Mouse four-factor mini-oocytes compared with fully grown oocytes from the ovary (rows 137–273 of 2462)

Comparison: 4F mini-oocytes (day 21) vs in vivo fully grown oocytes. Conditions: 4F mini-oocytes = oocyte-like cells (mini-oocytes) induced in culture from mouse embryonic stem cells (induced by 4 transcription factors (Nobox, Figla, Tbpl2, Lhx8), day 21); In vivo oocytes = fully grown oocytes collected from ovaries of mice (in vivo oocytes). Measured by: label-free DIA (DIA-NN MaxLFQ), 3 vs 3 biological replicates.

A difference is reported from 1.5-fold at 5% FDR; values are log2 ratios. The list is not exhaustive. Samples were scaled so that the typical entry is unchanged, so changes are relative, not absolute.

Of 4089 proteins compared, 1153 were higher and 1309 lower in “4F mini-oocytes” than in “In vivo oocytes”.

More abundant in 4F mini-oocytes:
• Hnrnpu Heterogeneous nuclear ribonucleoprotein U [Q8VEK3]; +3.1
• Rngtt mRNA-capping enzyme [O55236]; +3.1
• Dock6 Dedicator of cytokinesis protein 6 [Q8VDR9]; +3.1
• Il1rap Interleukin-1 receptor accessory protein [Q61730]; +3.1
• Cpsf7 Cleavage and polyadenylation specificity factor subunit 7 [Q8BTV2]; +3.1
• Rtf1 RNA polymerase-associated protein RTF1 homolog [A2AQ19]; +3.0
• Sbno1 Protein strawberry notch homolog 1 [Q689Z5]; +3.0
• Thoc1 THO complex subunit 1 [Q8R3N6]; +3.0
• Nelfb Negative elongation factor B [Q8C4Y3]; +3.0
• Zfr Zinc finger RNA-binding protein [O88532]; +3.0
• Nelfcd Negative elongation factor D [Q922L6]; +3.0
• Xxylt1 Xyloside xylosyltransferase 1 [Q3U4G3]; +2.9
• Matr3 Matrin-3 [Q8K310]; +2.9
• Lpin1 phosphatidate phosphatase [A0A5F8MQ53]; +2.9
• Gemin5 Gem-associated protein 5 [Q8BX17]; +2.9
• Phgdh D-3-phosphoglycerate dehydrogenase [Q61753]; +2.9
• Gulo L-gulonolactone oxidase [P58710]; +2.9
• Padi2 Protein-arginine deiminase type-2 [Q08642]; +2.9
• Nek9 Serine/threonine-protein kinase Nek9 [Q8K1R7]; +2.9
• Ewsr1 RNA-binding protein EWS [Q61545]; +2.9
• Ccar1 Cell division cycle and apoptosis regulator protein 1 [Q8CH18]; +2.8
• Prmt5 Protein arginine N-methyltransferase 5 [Q8CIG8]; +2.8
• Ctnnbl1 Beta-catenin-like protein 1 [Q9CWL8]; +2.8
• Mdc1 Mediator of DNA damage checkpoint protein 1 [Q5PSV9]; +2.8
• Smarce1 SWI/SNF-related matrix-associated actin-dependent regulator of chromatin subfamily E member 1 [O54941]; +2.8
• Lgals3 Galectin-3 [P16110]; +2.8
• Tom1 Target of Myb1 membrane trafficking protein [O88746]; +2.8
• Tbk1 Serine/threonine-protein kinase TBK1 [Q9WUN2]; +2.8
• Hnrnpc Heterogeneous nuclear ribonucleoproteins C1/C2 [Q9Z204]; +2.8
• Nono Non-POU domain-containing octamer-binding protein [Q99K48]; +2.8
• Farp2 FERM, ARHGEF and pleckstrin domain-containing protein 2 [Q91VS8]; +2.8
• Dennd11 DENN domain-containing protein 11 [Q3UHG7]; +2.7
• Taco1 Translational activator of cytochrome c oxidase 1 [Q8K0Z7]; +2.7
• Dock1 Dedicator of cytokinesis protein 1 [Q8BUR4]; +2.7
• Sumo1 Small ubiquitin-related modifier 1 [P63166]; +2.7
• Npm1 Nucleophosmin [Q61937]; +2.7
• Ppil4 Peptidyl-prolyl cis-trans isomerase-like 4 [Q9CXG3]; +2.7
• Naglu Alpha-N-acetylglucosaminidase [O88325]; +2.7
• Prep Prolyl endopeptidase [Q9QUR6]; +2.7
• Med24 Mediator of RNA polymerase II transcription subunit 24 [Q99K74]; +2.7
• Bccip BRCA2 and CDKN1A-interacting protein [Q9CWI3]; +2.6
• Bltp1 Bridge-like lipid transfer protein family member 1 [A2AAE1]; +2.6
• Cbl E3 ubiquitin-protein ligase CBL [P22682]; +2.6
• Hmgn5 High mobility group nucleosome-binding domain-containing protein 5 [Q9JL35]; +2.6
• Tbc1d23 TBC1 domain family member 23 [A0A2I3BRD1]; +2.6
• Dgkh Diacylglycerol kinase eta [D3YXJ0]; +2.6

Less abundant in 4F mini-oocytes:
• Calm1/Calm2/Calm3 Calmodulin-1 [P0DP26]; -3.8
• Htra1 Serine protease HTRA1 [Q9R118]; -3.8
• Arg2 Arginase-2, mitochondrial [O08691]; -3.8
• Aspm Abnormal spindle-like microcephaly-associated protein homolog [Q8CJ27]; -3.8
• Mpi Mannose-6-phosphate isomerase [Q924M7]; -3.8
• Ppp2cb/Ppp2ca Serine/threonine-protein phosphatase 2A catalytic subunit beta isoform [P62715]; -3.8
• Itgav Integrin alpha-V [P43406]; -3.8
• Oog3 Oogenesin-3 [Q3UWY1]; -3.7
• Lpin2 Phosphatidate phosphatase LPIN2 [Q99PI5]; -3.7
• Ctsh Pro-cathepsin H [P49935]; -3.7
• Ccdc69 Coiled-coil domain-containing protein 69 [Q3TCJ8]; -3.7
• Cryl1 Lambda-crystallin homolog [Q99KP3]; -3.6
• Oas1c Inactive 2'-5' oligoadenylate synthetase 1C [Q924S2]; -3.6
• Resf1 Retroelement silencing factor 1 [Q5DTW7]; -3.6
• Mpdz [D3YUX2]; -3.6
• Dipk2a Divergent protein kinase domain 2A [Q3USZ8]; -3.6
• Crip2 Cysteine-rich protein 2 [Q9DCT8]; -3.6
• Pdlim2 PDZ and LIM domain protein 2 [Q8R1G6]; -3.5
• Astl Astacin-like metalloendopeptidase [Q6HA09]; -3.5
• Akap1 A-kinase anchor protein 1, mitochondrial [O08715]; -3.5
• Gyg1 Glycogenin-1 [Q9R062]; -3.5
• Ap2b1 AP-2 complex subunit beta [Q9DBG3]; -3.5
• Arap2 Arf-GAP with Rho-GAP domain, ANK repeat and PH domain-containing protein 2 [Q8BZ05]; -3.4
• Dlst Dihydrolipoyllysine-residue succinyltransferase component of 2-oxoglutarate dehydrogenase complex, mitochondrial [Q9D2G2]; -3.4
• Wdr82 WD repeat-containing protein 82 [Q8BFQ4]; -3.4
• Pabpc1l Polyadenylate-binding protein 1-like [A2A5N3]; -3.4
• Fam83g Protein FAM83G [Q5SWY7]; -3.4
• Dnah7b Dynein axonemal heavy chain 7 [A0A571BD48]; -3.3
• Pecam1 Platelet endothelial cell adhesion molecule [Q08481]; -3.3
• Akr1b1 Aldo-keto reductase family 1 member B1 [P45376]; -3.3
• Cpa1 Carboxypeptidase A1 [Q7TPZ8]; -3.3
• Mbl2 Mannose-binding protein C [P41317]; -3.3
• Cdk1 Cyclin-dependent kinase 1 [P11440]; -3.3
• Q922C1 Uncharacterized protein C19orf44 homolog; -3.3
• Nlrp4b NACHT, LRR and PYD domains-containing protein 4B [Q8C6J9]; -3.3
• Raet1b Retinoic acid early-inducible protein 1-beta [O08603]; -3.2
• Hyi Putative hydroxypyruvate isomerase [Q8R1F5]; -3.2
• Ldhc L-lactate dehydrogenase C chain [P00342]; -3.2
• Men1 Menin [A0A0R4J1I3]; -3.2
• Itsn2 Intersectin 2 [B2RR82]; -3.2
• Cd164l2 CD164 sialomucin-like 2 protein [Q9D6W7]; -3.1
• Crym Ketimine reductase mu-crystallin [O54983]; -3.1
• Dppa5a Developmental pluripotency-associated protein 5A [Q9CQS7]; -3.1
• D7Ertd443e (E2-independent) E3 ubiquitin-conjugating enzyme FATS [D2J0Y4]; -3.1
• Kbtbd8 Kelch repeat and BTB domain-containing protein 8 [Q3UQV5]; -3.1
• Fbxw15 F-box/WD repeat-containing protein 15 [L7N1X6]; -3.1

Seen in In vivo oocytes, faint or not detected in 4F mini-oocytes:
• Itih1 Inter-alpha-trypsin inhibitor heavy chain H1 [Q61702]; 3/3 replicates
• Ceacam2 Cell adhesion molecule CEACAM2 [Q925P2]; 3/3 replicates
• Gja1 Gap junction alpha-1 protein [P23242]; 3/3 replicates
• Scel Sciellin [Q9EQG3]; 3/3 replicates
• Tmem104 Transmembrane protein 104 [Q3TB48]; 3/3 replicates
• Slc38a5 Sodium-coupled neutral amino acid transporter 5 [Q3U1J0]; 3/3 replicates
• Hpx Hemopexin [Q91X72]; 3/3 replicates
• Jade2 E3 ubiquitin-protein ligase Jade-2 [Q6ZQF7]; 3/3 replicates
• Cacna2d1 Voltage-dependent calcium channel subunit alpha-2/delta-1 [O08532]; 3/3 replicates
• Itga1 Integrin alpha-1 [Q3V3R4]; 3/3 replicates
• Cd200 OX-2 membrane glycoprotein [E9PZI9]; 3/3 replicates
• Fgfr2 Fibroblast growth factor receptor [E9Q5C2]; 3/3 replicates
• Ptpre Receptor-type tyrosine-protein phosphatase epsilon [P49446]; 3/3 replicates
• Phldb1 Pleckstrin homology-like domain family B member 1 [Q6PDH0]; 3/3 replicates
• Serpina1d Alpha-1-antitrypsin 1-4 [Q00897]; 3/3 replicates
• Spdl1 Protein Spindly [Q923A2]; 3/3 replicates
• Tspan14 Tetraspanin-14 [Q8QZY6]; 3/3 replicates
• Itih4 Inter alpha-trypsin inhibitor, heavy chain 4 [A6X935]; 3/3 replicates
• Skt Sickle tail protein [A2AQ25]; 3/3 replicates
• Itgb5 Integrin beta-5 [O70309]; 3/3 replicates
• Nkiras1 NF-kappa-B inhibitor-interacting Ras-like protein 1 [Q8CEC5]; 3/3 replicates
• Acsbg1 Long-chain-fatty-acid--CoA ligase ACSBG1 [Q99PU5]; 3/3 replicates
• Mast4 Microtubule-associated serine/threonine-protein kinase 4 [Q811L6]; 3/3 replicates
• Bmpr2 Bone morphogenetic protein receptor type-2 [O35607]; 3/3 replicates
• Itga9 Integrin alpha-9 [B8JK39]; 3/3 replicates
• Pex13 Peroxisomal membrane protein PEX13 [Q9D0K1]; 3/3 replicates
• Ppp1r18 Phostensin [Q8BQ30]; 3/3 replicates
• Apoa4 Apolipoprotein A-IV [P06728]; 3/3 replicates
• Pde6a Rod cGMP-specific 3',5'-cyclic phosphodiesterase subunit alpha [P27664]; 3/3 replicates
• Itpr3 Inositol 1,4,5-trisphosphate-gated calcium channel ITPR3 [P70227]; 3/3 replicates
• Aida Axin interactor, dorsalization-associated protein [Q8C4Q6]; 3/3 replicates
• Secisbp2l SECIS binding protein 2-like [A2AQE2]; 3/3 replicates
• Fbxw25 F-box and WD-40 domain protein 25 [F7C9P2]; 3/3 replicates
• Rubcn Run domain Beclin-1-interacting and cysteine-rich domain-containing protein [Q80U62]; 3/3 replicates
• Cd1d1 Antigen-presenting glycoprotein CD1d1 [P11609]; 3/3 replicates
• Slc1a5 Amino acid transporter [Q9ESU7]; 3/3 replicates
• Btrc F-box/WD repeat-containing protein 1A [Q3ULA2]; 3/3 replicates
• Plin2 Perilipin-2 [P43883]; 3/3 replicates
• Txndc15 Thioredoxin domain-containing protein 15 [Q6P6J9]; 3/3 replicates
• Pde8a High affinity cAMP-specific and IBMX-insensitive 3',5'-cyclic phosphodiesterase 8A [O88502]; 3/3 replicates
• Slc39a10 Zinc transporter ZIP10 [Q6P5F6]; 3/3 replicates
• P10404 MLV-related proviral Env polyprotein; 3/3 replicates
• Ptprd Receptor-type tyrosine-protein phosphatase delta [Q64487]; 3/3 replicates
• Csta2 2010005H15Rik protein [Q9D8D6]; 3/3 replicates
• Notch2 Neurogenic locus notch homolog protein 2 [O35516]; 3/3 replicates